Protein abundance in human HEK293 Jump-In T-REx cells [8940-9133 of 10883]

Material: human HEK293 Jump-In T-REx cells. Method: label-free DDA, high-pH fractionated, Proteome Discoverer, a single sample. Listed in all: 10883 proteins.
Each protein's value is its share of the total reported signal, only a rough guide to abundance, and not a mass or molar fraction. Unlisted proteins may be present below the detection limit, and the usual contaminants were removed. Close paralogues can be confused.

| rank | symbol | protein id | description | share (ppm) |
| --- | --- | --- | --- | --- |
| 8940 | HAPSTR1 | Q14CZ0 | HUWE1-associated protein modifying stress responses 1 | 1.2 |
| 8941 | ANGPTL3 | Q9Y5C1 | Angiopoietin-related protein 3 | 1.2 |
| 8942 | SPPL3 | Q8TCT6 | Signal peptide peptidase-like 3 | 1.2 |
| 8943 | UNC13D | Q70J99 | Protein unc-13 homolog D | 1.2 |
| 8944 | SLC30A10 | Q6XR72 | Calcium/manganese antiporter SLC30A10 | 1.2 |
| 8945 | LDHC | P07864 | L-lactate dehydrogenase C chain | 1.2 |
| 8946 | ZNF721 | Q8TF20 | Zinc finger protein 721 | 1.2 |
| 8947 | TK2 | O00142 | Thymidine kinase 2, mitochondrial | 1.2 |
| 8948 | PEX13 | Q92968 | Peroxisomal membrane protein PEX13 | 1.2 |
| 8949 | RAB3IL1 | Q8TBN0 | Guanine nucleotide exchange factor for Rab-3A | 1.2 |
| 8950 | TGFBR2 | P37173 | TGF-beta receptor type-2 | 1.2 |
| 8951 | EIF4EBP2 | Q13542 | Eukaryotic translation initiation factor 4E-binding protein 2 | 1.2 |
| 8952 | DDX43 | Q9NXZ2 | Probable ATP-dependent RNA helicase DDX43 | 1.2 |
| 8953 | AMH | P03971 | Muellerian-inhibiting factor | 1.2 |
| 8954 | BAHCC1 | Q9P281 | BAH and coiled-coil domain-containing protein 1 | 1.2 |
| 8955 | ZNF564 | Q8TBZ8 | Zinc finger protein 564 | 1.2 |
| 8956 | CREM | Q03060 | cAMP-responsive element modulator | 1.2 |
| 8957 | ESPN | B1AK53 | Espin | 1.2 |
| 8958 | ZFPM1 | Q8IX07 | Zinc finger protein ZFPM1 | 1.2 |
| 8959 | EMILIN3 | Q9NT22 | EMILIN-3 | 1.2 |
| 8960 | SNAPC1 | Q16533 | snRNA-activating protein complex subunit 1 | 1.2 |
| 8961 | LTO1 | Q8WV07 | Protein LTO1 homolog | 1.2 |
| 8962 | EDEM2 | Q9BV94 | ER degradation-enhancing alpha-mannosidase-like protein 2 | 1.2 |
| 8963 | HOXC6 | P09630 | Homeobox protein Hox-C6 | 1.2 |
| 8964 | ZNF568 | Q3ZCX4 | Zinc finger protein 568 | 1.2 |
| 8965 | TOP1MT | Q969P6 | DNA topoisomerase I, mitochondrial | 1.2 |
| 8966 | VWA5B2 | Q8N398 | von Willebrand factor A domain-containing protein 5B2 | 1.2 |
| 8967 | IP6K2 | Q9UHH9 | Inositol hexakisphosphate kinase 2 | 1.2 |
| 8968 | FAAP24 | Q9BTP7 | Fanconi anemia core complex-associated protein 24 | 1.2 |
| 8969 | S100A2 | P29034 | Protein S100-A2 | 1.2 |
| 8970 | SLC7A11 | Q9UPY5 | Cystine/glutamate transporter | 1.2 |
| 8971 | DPAGT1 | Q9H3H5 | UDP-N-acetylglucosamine--dolichyl-phosphate N-acetylglucosaminephosphotransferase | 1.2 |
| 8972 | ADPRM | Q3LIE5 | Manganese-dependent ADP-ribose/CDP-alcohol diphosphatase | 1.2 |
| 8973 | TMEM128 | Q5BJH2 | Transmembrane protein 128 | 1.2 |
| 8974 | PLEKHG4B | Q96PX9 | Pleckstrin homology domain-containing family G member 4B | 1.2 |
| 8975 | FOXC2 | Q99958 | Forkhead box protein C2 | 1.2 |
| 8976 | ELL2 | O00472 | RNA polymerase II elongation factor ELL2 | 1.2 |
| 8977 | SLC35G2 | Q8TBE7 | Solute carrier family 35 member G2 | 1.2 |
| 8978 | ZNF710 | Q8N1W2 | Zinc finger protein 710 | 1.2 |
| 8979 | ZNF823 | P16415 | Zinc finger protein 823 | 1.2 |
| 8980 | MAN1C1 | Q9NR34 | Mannosyl-oligosaccharide 1,2-alpha-mannosidase IC | 1.2 |
| 8981 | NUDT4B | A0A024RBG1 | Diphosphoinositol polyphosphate phosphohydrolase NUDT4B | 1.1 |
| 8982 | ARHGAP24 | Q8N264 | Rho GTPase-activating protein 24 | 1.1 |
| 8983 | MBNL2 | Q5VZF2 | Muscleblind-like protein 2 | 1.1 |
| 8984 | CDC42EP2 | O14613 | Cdc42 effector protein 2 | 1.1 |
| 8985 | ERBB3 | P21860 | Receptor tyrosine-protein kinase erbB-3 | 1.1 |
| 8986 | ZNF41 | P51814 | Zinc finger protein 41 | 1.1 |
| 8987 | MLXIPL | Q9NP71 | Carbohydrate-responsive element-binding protein | 1.1 |
| 8988 | ZBTB34 | Q8NCN2 | Zinc finger and BTB domain-containing protein 34 | 1.1 |
| 8989 | C1orf174 | Q8IYL3 | UPF0688 protein C1orf174 | 1.1 |
| 8990 | SIDT2 | Q8NBJ9 | SID1 transmembrane family member 2 | 1.1 |
| 8991 | SLC35F5 | Q8WV83 | Solute carrier family 35 member F5 | 1.1 |
| 8992 | SLC9A7 | Q96T83 | Sodium/hydrogen exchanger 7 | 1.1 |
| 8993 | ZNF490 | Q9ULM2 | Zinc finger protein 490 | 1.1 |
| 8994 | RYK | P34925 | Tyrosine-protein kinase RYK | 1.1 |
| 8995 | PSEN2 | P49810 | Presenilin-2 | 1.1 |
| 8996 | LIAT1 | Q6ZQX7 | Protein LIAT1 | 1.1 |
| 8997 | ARSD | P51689 | Arylsulfatase D | 1.1 |
| 8998 | WT1 | P19544 | Wilms tumor protein | 1.1 |
| 8999 | KCNQ5 | Q9NR82 | Potassium voltage-gated channel subfamily KQT member 5 | 1.1 |
| 9000 | THEMIS2 | Q5TEJ8 | Protein THEMIS2 | 1.1 |
| 9001 | RWDD2B | P57060 | RWD domain-containing protein 2B | 1.1 |
| 9002 | ZSCAN31 | Q96LW9 | Zinc finger and SCAN domain-containing protein 31 | 1.1 |
| 9003 | POLR3GL | Q9BT43 | DNA-directed RNA polymerase III subunit RPC7-like | 1.1 |
| 9004 | PHKG1 | Q16816 | Phosphorylase b kinase gamma catalytic chain, skeletal muscle/heart isoform | 1.1 |
| 9005 | PLEKHM3 | Q6ZWE6 | Pleckstrin homology domain-containing family M member 3 | 1.1 |
| 9006 | MARCHF3 | Q86UD3 | E3 ubiquitin-protein ligase MARCHF3 | 1.1 |
| 9007 | BCL11B | Q9C0K0 | B-cell lymphoma/leukemia 11B | 1.1 |
| 9008 | ARL4C | P56559 | ADP-ribosylation factor-like protein 4C | 1.1 |
| 9009 | TLX3 | O43711 | T-cell leukemia homeobox protein 3 | 1.1 |
| 9010 | SH3BP2 | P78314 | SH3 domain-binding protein 2 | 1.1 |
| 9011 | DIRAS1 | O95057 | GTP-binding protein Di-Ras1 | 1.1 |
| 9012 | ATP2B2 | Q01814 | Plasma membrane calcium-transporting ATPase 2 | 1.1 |
| 9013 | NEIL3 | Q8TAT5 | Endonuclease 8-like 3 | 1.1 |
| 9014 | COA8 | Q96IL0 | Cytochrome c oxidase assembly factor 8 | 1.1 |
| 9015 | NPM2 | Q86SE8 | Nucleoplasmin-2 | 1.1 |
| 9016 | FGFR1 | P11362 | Fibroblast growth factor receptor 1 | 1.1 |
| 9017 | KLRG2 | A4D1S0 | Killer cell lectin-like receptor subfamily G member 2 | 1.1 |
| 9018 | LIN52 | Q52LA3 | Protein lin-52 homolog | 1.1 |
| 9019 | MAP3K11 | Q16584 | Mitogen-activated protein kinase kinase kinase 11 | 1.1 |
| 9020 | ERRFI1 | Q9UJM3 | ERBB receptor feedback inhibitor 1 | 1.1 |
| 9021 | HIGD1A | Q9Y241 | HIG1 domain family member 1A, mitochondrial | 1.1 |
| 9022 | TGIF2LX | Q8IUE1 | Homeobox protein TGIF2LX | 1.1 |
| 9023 | DGKK | Q5KSL6 | Diacylglycerol kinase kappa | 1.1 |
| 9024 | LIPT1 | Q9Y234 | Lipoyl amidotransferase LIPT1, mitochondrial | 1.1 |
| 9025 | CYRIA | Q9H0Q0 | CYFIP-related Rac1 interactor A | 1.1 |
| 9026 | SLCO4C1 | Q6ZQN7 | Solute carrier organic anion transporter family member 4C1 | 1.1 |
| 9027 | SYDE2 | Q5VT97 | Rho GTPase-activating protein SYDE2 | 1.1 |
| 9028 | MZT2A | Q6P582 | Mitotic-spindle organizing protein 2A | 1.1 |
| 9029 | WWC3 | Q9ULE0 | Protein WWC3 | 1.1 |
| 9030 | ZMYND19 | Q96E35 | Zinc finger MYND domain-containing protein 19 | 1.1 |
| 9031 | GBP2 | P32456 | Guanylate-binding protein 2 | 1.1 |
| 9032 | TMEM67 | Q5HYA8 | Meckelin | 1.1 |
| 9033 | SLC67A1 | Q96BI1 | Solute carrier family 67 member A1 | 1.1 |
| 9034 | PRAG1 | Q86YV5 | Inactive tyrosine-protein kinase PRAG1 | 1.1 |
| 9035 | TMEM132A | Q24JP5 | Transmembrane protein 132A | 1.1 |
| 9036 | OSMR | Q99650 | Oncostatin-M-specific receptor subunit beta | 1.1 |
| 9037 | PNMA3 | Q9UL41 | Paraneoplastic antigen Ma3 | 1.1 |
| 9038 | ZSCAN20 | P17040 | Zinc finger and SCAN domain-containing protein 20 | 1.1 |
| 9039 | B3GNT2 | Q9NY97 | N-acetyllactosaminide beta-1,3-N-acetylglucosaminyltransferase 2 | 1.1 |
| 9040 | ZRSR2 | Q15696 | U2 small nuclear ribonucleoprotein auxiliary factor 35 kDa subunit-related protein 2 | 1.1 |
| 9041 | MAP3K15 | Q6ZN16 | Mitogen-activated protein kinase kinase kinase 15 | 1.1 |
| 9042 | FCHSD1 | Q86WN1 | F-BAR and double SH3 domains protein 1 | 1.1 |
| 9043 | KCNMA1 | Q12791 | Calcium-activated potassium channel subunit alpha-1 | 1.1 |
| 9044 | LGR4 | Q9BXB1 | Leucine-rich repeat-containing G-protein coupled receptor 4 | 1.1 |
| 9045 | RNF4 | P78317 | E3 ubiquitin-protein ligase RNF4 | 1.1 |
| 9046 | GTF3C6 | Q969F1 | General transcription factor 3C polypeptide 6 | 1.1 |
| 9047 | BTBD3 | Q9Y2F9 | BTB/POZ domain-containing protein 3 | 1.1 |
| 9048 | CHKB | Q9Y259 | Choline/ethanolamine kinase | 1.1 |
| 9049 | RASGRF2 | O14827 | Ras-specific guanine nucleotide-releasing factor 2 | 1.1 |
| 9050 | NRK | Q7Z2Y5 | Nik-related protein kinase | 1.1 |
| 9051 | NEBL | O76041 | Nebulette | 1.1 |
| 9052 | TUBB1 | Q9H4B7 | Tubulin beta-1 chain | 1.1 |
| 9053 | FBXO33 | Q7Z6M2 | F-box only protein 33 | 1.1 |
| 9054 | CERS4 | Q9HA82 | Ceramide synthase 4 | 1.1 |
| 9055 | CCNG1 | P51959 | Cyclin-G1 | 1.1 |
| 9056 | SP4 | Q02446 | Transcription factor Sp4 | 1.1 |
| 9057 | KRT20 | P35900 | Keratin, type I cytoskeletal 20 | 1.1 |
| 9058 | ADM | P35318 | Pro-adrenomedullin | 1.1 |
| 9059 | EMILIN2 | Q9BXX0 | EMILIN-2 | 1.1 |
| 9060 | DDC | P20711 | Aromatic-L-amino-acid decarboxylase | 1.1 |
| 9061 | RTN2 | O75298 | Reticulon-2 | 1.1 |
| 9062 | PRTG | Q2VWP7 | Protogenin | 1.1 |
| 9063 | PLEKHB2 | Q96CS7 | Pleckstrin homology domain-containing family B member 2 | 1.1 |
| 9064 | KALRN | O60229 | Kalirin | 1.1 |
| 9065 | CARD14 | Q9BXL6 | Caspase recruitment domain-containing protein 14 | 1.1 |
| 9066 | SPRYD3 | Q8NCJ5 | SPRY domain-containing protein 3 | 1.1 |
| 9067 | CTNND2 | Q9UQB3 | Catenin delta-2 | 1.1 |
| 9068 | EP400P1 | Q6ZTU2 | Putative EP400-like protein | 1.1 |
| 9069 | BCAS1 | O75363 | Breast carcinoma-amplified sequence 1 | 1.1 |
| 9070 | SEC61G | P60059 | Protein transport protein Sec61 subunit gamma | 1.1 |
| 9071 | SETD9 | Q8NE22 | SET domain-containing protein 9 | 1.1 |
| 9072 | TIGD5 | Q53EQ6 | Tigger transposable element-derived protein 5 | 1.1 |
| 9073 | XYLT2 | Q9H1B5 | Xylosyltransferase 2 | 1.1 |
| 9074 | ADAMTSL1 | Q8N6G6 | ADAMTS-like protein 1 | 1.1 |
| 9075 | FRY | Q5TBA9 | Protein furry homolog | 1.1 |
| 9076 | EEF2KMT | Q96G04 | Protein-lysine N-methyltransferase EEF2KMT | 1.1 |
| 9077 | RAP2A | P10114 | Ras-related protein Rap-2a | 1.1 |
| 9078 | TMC7 | Q7Z402 | Transmembrane channel-like protein 7 | 1.1 |
| 9079 | CASTOR1 | Q8WTX7 | Cytosolic arginine sensor for mTORC1 subunit 1 | 1 |
| 9080 | RNF19B | Q6ZMZ0 | E3 ubiquitin-protein ligase RNF19B | 1 |
| 9081 | ACOX2 | Q99424 | Peroxisomal acyl-coenzyme A oxidase 2 | 1 |
| 9082 | CPEB3 | Q8NE35 | Cytoplasmic polyadenylation element-binding protein 3 | 1 |
| 9083 | CYREN | Q9BWK5 | Cell cycle regulator of non-homologous end joining | 1 |
| 9084 | CNST | Q6PJW8 | Consortin | 1 |
| 9085 | ZNF708 | P17019 | Zinc finger protein 708 | 1 |
| 9086 | NMRK1 | Q9NWW6 | Nicotinamide riboside kinase 1 | 1 |
| 9087 | UNC5C | O95185 | Netrin receptor UNC5C | 1 |
| 9088 | PRR15L | Q9BU68 | Proline-rich protein 15-like protein | 1 |
| 9089 | STK40 | Q8N2I9 | Serine/threonine-protein kinase 40 | 1 |
| 9090 | TRIML2 | Q8N7C3 | Probable E3 ubiquitin-protein ligase TRIML2 | 1 |
| 9091 | GRAMD2A | Q8IUY3 | GRAM domain-containing protein 2A | 1 |
| 9092 | C19orf44 | Q9H6X5 | Uncharacterized protein C19orf44 | 1 |
| 9093 | IRAG2 | Q12912 | Inositol 1,4,5-triphosphate receptor associated 2 | 1 |
| 9094 | EDEM1 | Q92611 | ER degradation-enhancing alpha-mannosidase-like protein 1 | 1 |
| 9095 | PCMTD1 | Q96MG8 | Protein-L-isoaspartate O-methyltransferase domain-containing protein 1 | 1 |
| 9096 | MLF1 | P58340 | Myeloid leukemia factor 1 | 1 |
| 9097 | FUT10 | Q6P4F1 | GDP-fucose protein O-fucosyltransferase 3 | 1 |
| 9098 | MYLK3 | Q32MK0 | Myosin light chain kinase 3 | 1 |
| 9099 | ASB13 | Q8WXK3 | Ankyrin repeat and SOCS box protein 13 | 1 |
| 9100 | CXCL6 | P80162 | C-X-C motif chemokine 6 | 1 |
| 9101 | ZNF524 | Q96C55 | Zinc finger protein 524 | 1 |
| 9102 | MITF | O75030 | Microphthalmia-associated transcription factor | 1 |
| 9103 | ZNF236 | Q9UL36 | Zinc finger protein 236 | 1 |
| 9104 | CDC14A | Q9UNH5 | Dual specificity protein phosphatase CDC14A | 1 |
| 9105 | FGFR2 | P21802 | Fibroblast growth factor receptor 2 | 1 |
| 9106 | PEX10 | O60683 | Peroxisome biogenesis factor 10 | 1 |
| 9107 | MFSD8 | Q8NHS3 | Major facilitator superfamily domain-containing protein 8 | 1 |
| 9108 | ATXN7 | O15265 | Ataxin-7 | 1 |
| 9109 | TUBD1 | Q9UJT1 | Tubulin delta chain | 1 |
| 9110 | PTGIS | Q16647 | Prostacyclin synthase | 1 |
| 9111 | CTDSP2 | O14595 | Carboxy-terminal domain RNA polymerase II polypeptide A small phosphatase 2 | 1 |
| 9112 | SVIP | Q8NHG7 | Small VCP/p97-interacting protein | 1 |
| 9113 | SLC16A10 | Q8TF71 | Monocarboxylate transporter 10 | 1 |
| 9114 | SPRY4 | Q9C004 | Protein sprouty homolog 4 | 1 |
| 9115 | MLH3 | Q9UHC1 | DNA mismatch repair protein Mlh3 | 1 |
| 9116 | ZNF529 | Q6P280 | Zinc finger protein 529 | 1 |
| 9117 | PRAME | P78395 | Melanoma antigen preferentially expressed in tumors | 1 |
| 9118 | HEPH | Q9BQS7 | Hephaestin | 1 |
| 9119 | CYP1B1 | Q16678 | Cytochrome P450 1B1 | 1 |
| 9120 | TLR3 | O15455 | Toll-like receptor 3 | 1 |
| 9121 | AXIN2 | Q9Y2T1 | Axin-2 | 1 |
| 9122 | VWDE | Q8N2E2 | von Willebrand factor D and EGF domain-containing protein | 1 |
| 9123 | NOMO1 | Q15155 | BOS complex subunit NOMO1 | 1 |
| 9124 | HES4 | Q9HCC6 | Transcription factor HES-4 | 1 |
| 9125 | PLEKHH1 | Q9ULM0 | Pleckstrin homology domain-containing family H member 1 | 1 |
| 9126 | PCDHB13 | Q9Y5F0 | Protocadherin beta-13 | 1 |
| 9127 | LHX2 | P50458 | LIM/homeobox protein Lhx2 | 0.99 |
| 9128 | BLOC1S6 | Q9UL45 | Biogenesis of lysosome-related organelles complex 1 subunit 6 | 0.99 |
| 9129 | TCAIM | Q8N3R3 | T-cell activation inhibitor, mitochondrial | 0.99 |
| 9130 | EXT1 | Q16394 | Exostosin-1 | 0.99 |
| 9131 | MCOLN2 | Q8IZK6 | Mucolipin-2 | 0.99 |
| 9132 | ACVR2A | P27037 | Activin receptor type-2A | 0.99 |
| 9133 | CCDC112 | Q8NEF3 | Coiled-coil domain-containing protein 112 | 0.99 |